Title: Keratin, type II cuticular Hb4 (KRT84) in Homo sapiens

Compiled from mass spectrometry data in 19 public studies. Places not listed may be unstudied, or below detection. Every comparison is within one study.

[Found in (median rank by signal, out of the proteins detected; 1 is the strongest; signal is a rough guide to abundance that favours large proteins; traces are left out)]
hair shaft | #40 of 440 (1 study)
sweat | #70 of 940 (1 study)
saliva | #140 of 630 (4 studies, 78 to 370)
sputum | #370 of 1900 (2 studies, 93 to 650)
SiHa cells | #360 of 1400 (1 study)
C-33 A cells | #530 of 1400 (1 study)
saliva (microbial community with Homo sapiens) | #510 of 1200 (2 studies, 500 to 520)
esophagus | #930 of 1700 (2 studies, 740 to 1100)
dental plaque (microbial community with Homo sapiens) | #1300 of 2500 (1 study)
melanoma | #2900 of 7300 (1 study)

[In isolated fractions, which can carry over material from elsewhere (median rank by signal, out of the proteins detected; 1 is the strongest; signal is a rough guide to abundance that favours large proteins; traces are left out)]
salivary pellicle, 3-min pellicle | #63 of 470 (1 study)
skin, amyloid fibril extract | #180 of 1900 (1 study)
keratinocytes, integrin adhesion complexes | #310 of 1500 (1 study)

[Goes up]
day 17 of differentiation vs day 0, in human induced pluripotent stem cells differentiated into keratinocytes in culture: 1.7x (n=5)
passage 0 vs day 17 of differentiation, in human induced pluripotent stem cells differentiated into keratinocytes in culture: 3.3x (n=5)

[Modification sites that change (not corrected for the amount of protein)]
S136 phosphorylation (Q9NSB2): 10% serum (10 min) vs untreated, in human HaCaT cells: 20x higher (n=4)